# Sterol carrier protein 2 (SCP2), Equus caballus [A0A9L0RZ58]

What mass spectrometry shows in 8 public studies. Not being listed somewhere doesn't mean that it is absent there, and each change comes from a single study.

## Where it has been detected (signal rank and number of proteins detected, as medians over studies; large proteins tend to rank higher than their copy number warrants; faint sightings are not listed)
endometrium  #270 of 2000 (1 study)
yolk sac fluid  #180 of 660 (1 study)
myofibroblasts  #710 of 3200 (1 study)
superficial digital flexor tendon  #1100 of 4600 (1 study)
left ventricle  #1100 of 3600 (2 studies, 1100 to 1200)
right ventricle  #1300 of 4600 (1 study)
common digital extensor tendon  #1200 of 3800 (1 study)
articular cartilage  #1100 of 3000 (1 study)
deep digital flexor tendon  #1300 of 3900 (1 study)
right atrium  #1500 of 3900 (2 studies, 1300 to 1700)
left atrium  #1500 of 3100 (3 studies, 1200 to 1500)